# Reln (Reelin) in Rattus norvegicus

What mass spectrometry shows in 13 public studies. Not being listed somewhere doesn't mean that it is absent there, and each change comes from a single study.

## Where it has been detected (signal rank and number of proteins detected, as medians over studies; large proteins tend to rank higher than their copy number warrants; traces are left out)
cerebrospinal fluid [#87 of 730 (2 studies, 85 to 89)]
cerebellum molecular layer [#2300 of 5100 (1 study)]
frontal cortex [#3000 of 6700 (1 study)]
hippocampus [#4200 of 8500 (2 studies, 2900 to 5500)]
cortical neurons [#3100 of 4700 (1 study)]
neurointermediate lobe of pituitary [#4000 of 7300 (2 studies, 3700 to 4300)]
spinal cord [#3600 of 5700 (2 studies, 3100 to 4200)]
cerebellar white matter [#3400 of 4900 (1 study)]

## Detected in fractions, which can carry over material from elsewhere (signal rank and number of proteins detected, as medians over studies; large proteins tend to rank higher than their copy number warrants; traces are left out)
C6 cells, extracellular vesicles [#19 of 140 (1 study)]
C6 cells, culture medium [#52 of 630 (1 study)]

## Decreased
serum-free culture medium of rat C6 glioma cells; 50 µM proprotein convertase inhibitor vs DMSO: 4.5× (n=3)
serum-free culture medium of rat C6 glioma cells; 100 µM proprotein convertase inhibitor vs DMSO: 5.3× (n=3)
serum-free culture medium of rat C6 glioma cells; 150 µM proprotein convertase inhibitor vs DMSO: 6.5× (n=3)